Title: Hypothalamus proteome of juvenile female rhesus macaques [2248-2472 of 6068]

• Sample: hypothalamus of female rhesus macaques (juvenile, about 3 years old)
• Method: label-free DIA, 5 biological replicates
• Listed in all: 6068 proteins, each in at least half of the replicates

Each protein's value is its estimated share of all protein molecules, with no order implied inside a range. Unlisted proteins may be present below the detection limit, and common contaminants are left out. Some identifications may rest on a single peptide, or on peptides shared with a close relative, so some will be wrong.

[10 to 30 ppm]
• A0A1D5Q0P6
• A0A1D5Q3Y4
• A0A1D5Q442
• A0A1D5Q622
• A0A1D5Q761
• A0A1D5QAW8
• A0A1D5QG24
• A0A1D5QG32
• A0A1D5QG41
• A0A1D5QGZ9
• A0A1D5QL47
• A0A1D5QNA3
• A0A1D5QRD4
• A0A1D5QRF5
• A0A1D5QRL0
• A0A1D5QUD4
• A0A1D5R3Q2
• A0A1D5R8W0
• A0A1D5RA11
• A0A1D5REH6
• A0A1D5REX9
• A0A1D5RG16
• A0A1D5RGD0
• A0A1D5RI42
• A0A1D5RK85
• ABCD3, ATP-binding cassette sub-family D member 3
• ACP2, Lysosomal acid phosphatase
• ADAM22, Disintegrin and metalloproteinase domain-containing protein 22 isoform 2 preproprotein
• ALAD, Delta-aminolevulinic acid dehydratase
• ALDH3A2, Aldehyde dehydrogenase
• ALDH3B1, Aldehyde dehydrogenase
• APAF1, Apoptotic protease-activating factor 1
• ARHGAP23, Rho GTPase activating protein 23
• ARHGEF2, Rho guanine nucleotide exchange factor 2
• ARL15, ADP-ribosylation factor-like protein 15
• ARMC6, Armadillo repeat-containing protein 6
• ARPIN, Arpin
• ATP1B3, Sodium/potassium-transporting ATPase subunit beta
• ATXN2L, Ataxin 2 like
• BAG3, BAG family molecular chaperone regulator 3
• BCAS3, BCAS3 microtubule associated cell migration factor
• BCKDHB, 3-methyl-2-oxobutanoate dehydrogenase (2-methylpropanoyl-transferring)
• BCR, BCR activator of RhoGEF and GTPase
• BOLA2, BolA-like protein 2
• BPGM, Phosphoglycerate mutase
• BPHL, Biphenyl hydrolase like
• C12orf53, PILR alpha associated neural protein
• C1H1orf43, Chromosome 1 C1orf43 homolog
• CALD1, Caldesmon 1
• CAV1, Caveolin-1
• CD82, Tetraspanin
• CDC42BPB, Serine/threonine-protein kinase MRCK beta
• CEP170, Centrosomal protein 170
• CEP41, Centrosomal protein of 41 kDa
• CHP1, Calcineurin like EF-hand protein 1
• CKAP4, Cytoskeleton-associated protein 4
• CLPTM1, CLPTM1 regulator of GABA type A receptor forward trafficking
• CMC2, COX assembly mitochondrial protein
• COASY, Bifunctional coenzyme A synthase
• COMMD3, COMM domain-containing protein 3
• COX16, Cytochrome c oxidase assembly protein COX16 homolog, mitochondrial
• CSNK2A2, Casein kinase II subunit alpha
• CTNNA3, Catenin alpha-3
• DHRS7, Dehydrogenase/reductase 7
• DUT, Deoxyuridine 5'-triphosphate nucleotidohydrolase
• EGK_00225, Serine/threonine-protein kinase mTOR
• EGK_00344, Basement membrane-specific heparan sulfate proteoglycan core protein
• EGK_03707, UPF0160 protein MYG1, mitochondrial
• EGK_08372, Cytokine receptor-like factor 3
• EGK_08755, Cytochrome c oxidase assembly factor 3
• EGK_09122, Fatty acid synthase
• EGK_10043, small monomeric GTPase
• EGK_10696, IRG-type G domain-containing protein
• EGK_12823, Ubiquinone biosynthesis protein
• EGK_13191, 1-acyl-sn-glycerol-3-phosphate acyltransferase gamma
• EGK_14674, Small ribosomal subunit protein mS40
• EGK_14800, High mobility group protein HMG-I/HMG-Y
• EGK_15679, Proton-coupled zinc antiporter SLC30A9, mitochondrial
• EGK_18338, Tetratricopeptide repeat protein 9A
• F6QAL8
• F6S3T8
• F6T7J4
• F6U213
• F6VSH3
• F6W1J6
• F6WA43, Uncharacterized protein
• F6XMM3
• F6YMP0
• F6ZGS6
• F7BM73
• F7BZB2
• F7ESV5
• F7G8J6
• F7GVL8
• F7GX08
• F7HI13
• FAM210A, Protein FAM210A
• FAM98A, Family with sequence similarity 98 member A
• FBL, Fibrillarin
• FBXL16, F-box/LRR-repeat protein 16
• FKBP3, peptidylprolyl isomerase
• FUBP1, Far upstream element-binding protein 1
• G3BP2, Ras GTPase-activating protein-binding protein 2
• G7MJ16
• GALM, Aldose 1-epimerase
• GARNL3, GTPase-activating Rap/Ran-GAP domain-like protein 3
• GDF1, Growth differentiation factor 1
• GET1, Guided entry of tail-anchored proteins factor 1
• GFUS, GDP-L-fucose synthase
• GLG1, Golgi apparatus protein 1
• GNL2, Nucleolar GTP-binding protein 2
• GPC1, Glypican-1
• GPRIN1, G protein regulated inducer of neurite outgrowth 1
• GPX1, Glutathione peroxidase
• GRIN1, Glutamate receptor
• GRIPAP1, GRIP1 associated protein 1
• GRK3, G protein-coupled receptor kinase
• GRM8, Glutamate metabotropic receptor 8
• HDHD3, Haloacid dehalogenase-like hydrolase domain-containing protein 3
• HM13, Histocompatibility minor 13
• HMGCL, Hydroxymethylglutaryl-CoA lyase, mitochondrial
• HSPA13, Heat shock 70 kDa protein 13
• HSPE1, 10 kDa heat shock protein, mitochondrial
• INPP5A, inositol-polyphosphate 5-phosphatase
• KCNQ2, Potassium voltage-gated channel subfamily Q member 2
• KIAA0100, KIAA0100
• KIAA0513, KIAA0513
• KIF13B, Kinesin family member 13B
• KIF3B, Kinesin-like protein
• KPNA3, Importin subunit alpha
• KTN1, Kinectin isoform a
• LAMTOR1, Ragulator complex protein LAMTOR1
• LOC706710, Large ribosomal subunit protein mL62
• LSM3, U6 snRNA-associated Sm-like protein LSm3
• LZIC, Protein LZIC
• MAP1S, Microtubule-associated protein 1S
• MAP7D2, MAP7 domain containing 2
• MECP2, Methyl-CpG-binding protein 2
• MECR, Enoyl-[acyl-carrier-protein] reductase, mitochondrial
• MESD, LRP chaperone MESD
• MEST, Mesoderm specific transcript
• MICAL1, [F-actin]-monooxygenase MICAL1
• MLEC, Malectin
• MTDH, Metadherin
• MTURN, Maturin
• NCK1, Cytoplasmic protein
• NCSTN, Nicastrin
• ND4, NADH-ubiquinone oxidoreductase chain 4
• NDEL1, Nuclear distribution protein nudE-like 1
• NDUFV3, NADH:ubiquinone oxidoreductase subunit V3
• NEBL, LIM and SH3 domain protein 1
• NEO1, Neogenin
• NID1, Nidogen-1
• NT5C2, Cytosolic purine 5'-nucleotidase
• NT5DC3, 5'-nucleotidase domain containing 3
• NTRK2, Tyrosine-protein kinase receptor
• NUDT4, diphosphoinositol-polyphosphate diphosphatase
• NUMBL, NUMB like endocytic adaptor protein
• PCLO, Protein piccolo
• PHKG1, phosphorylase kinase
• PLCL1, Phosphoinositide phospholipase C
• PLXNC1, Plexin C1
• PMPCA, Mitochondrial-processing peptidase subunit alpha
• PMPCB, Mitochondrial-processing peptidase subunit beta
• PNMA5, PNMA family member 5
• PPM1B, Protein phosphatase 1B
• PPM1H, Protein phosphatase 1H
• PPOX, Protoporphyrinogen oxidase
• PPP1R14A, Protein phosphatase 1 regulatory subunit 14
• PPP1R9B, Protein phosphatase 1 regulatory subunit 9B
• PPT1, Palmitoyl-protein thioesterase 1
• PRKAA1, 5'-AMP-activated protein kinase catalytic subunit alpha-1
• PRKAR1B, Protein kinase cAMP-dependent type I regulatory subunit beta
• PRPSAP1, Phosphoribosyl pyrophosphate synthase-associated protein 1
• PSMD6, 26S proteasome non-ATPase regulatory subunit 6
• PSMF1, Proteasome inhibitor PI31 subunit
• PTCD3, Small ribosomal subunit protein mS39
• PTK2B, Protein-tyrosine kinase 2-beta
• PTRHD1, peptidyl-tRNA hydrolase
• Q8WMG6, Neuroligin 2
• RAB39B, RAB39B, member RAS onco family
• RAB3GAP1, Rab3 GTPase-activating protein catalytic subunit
• RABEP1, Rab GTPase-binding effector protein 1
• RDH11, NADP-retinol dehydrogenase
• RER1, Protein RER1
• RETREG2, Reticulophagy regulator family member 2
• RMND1, Required for meiotic nuclear division 1 homolog
• RPA2, Replication protein A 32 kDa subunit
• S100A16, Protein S100
• SCG3, Secretogranin-3
• SGSM2, Small G protein signaling modulator 2
• SHC3, SHC-transforming protein 3
• SHMT2, Serine hydroxymethyltransferase
• SLC22A23, Solute carrier family 22 member 23
• SLC30A1, Uncharacterized protein
• SLC7A14, Putative cationic amino acid transporter
• SLC7A5, Large neutral amino acids transporter small subunit 1
• SNPH, Syntaphilin
• SNX6, Sorting nexin
• SRP14, Signal recognition particle 14 kDa protein
• SRPK2, non-specific serine/threonine protein kinase
• SRSF4, Serine and arginine rich splicing factor 4
• STK32C, non-specific serine/threonine protein kinase
• STRN3, Striatin-3
• STX4, Syntaxin-4
• SYNGAP1, Synaptic Ras GTPase activating protein 1
• SYT7, Synaptotagmin-7
• TBC1D10B, TBC1 domain family member 10B
• TBC1D13, TBC1 domain family member 13
• TBC1D17, TBC1 domain family member 17
• TBCE, Tubulin-specific chaperone E
• THNSL1, Threonine synthase-like 1
• TJP1, Zona occludens protein 1
• TMEM9B, TMEM9 domain family member B
• TMX3, Protein disulfide-isomerase TMX3
• TNS3, Tensin 3
• TOMM40, Mitochondrial import receptor subunit TOM40 homolog
• TP53I3, Quinone oxidoreductase PIG3 isoform 1
• TRAPPC1, Potassium voltage-gated channel subfamily A regulatory beta subunit 3
• TRNT1, CCA tRNA nucleotidyltransferase 1, mitochondrial
• TWF2, Twinfilin actin binding protein 2
• UBE2I, Ubiquitin conjugating enzyme E2 I
• UPF1, Regulator of nonsense transcripts 1
• WDR13, WD repeat-containing protein 13
• WDR44, WD repeat-containing protein 44